Rattus norvegicus Wnt4 Protein Wnt

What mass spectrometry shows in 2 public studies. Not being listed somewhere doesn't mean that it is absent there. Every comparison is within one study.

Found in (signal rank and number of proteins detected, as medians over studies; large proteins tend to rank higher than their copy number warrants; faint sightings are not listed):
INS-1E cells | #4500 of 10000 (1 study)

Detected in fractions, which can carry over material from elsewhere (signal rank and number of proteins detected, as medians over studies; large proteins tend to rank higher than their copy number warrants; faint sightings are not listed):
INS-1E cells, membranes | #2400 of 9300 (1 study)

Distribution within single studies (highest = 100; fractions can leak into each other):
fractions of INS-1E cells: membranes 100, whole 37, nucleus 30, cytoplasm 3

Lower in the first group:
thapsigargin 200 nM (16 h) vs untreated, in rat INS-1E insulinoma cells: 3.2-fold (n=2)
thapsigargin 200 nM (24 h) vs untreated, in rat INS-1E insulinoma cells: 3.7-fold (n=2)

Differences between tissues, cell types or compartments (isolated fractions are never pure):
cytoplasm vs total lysate, in Rattus norvegicus INS-1E cells: 16-fold lower (n=3)
membrane fraction vs total lysate, in Rattus norvegicus INS-1E cells: 2.2-fold higher (n=3)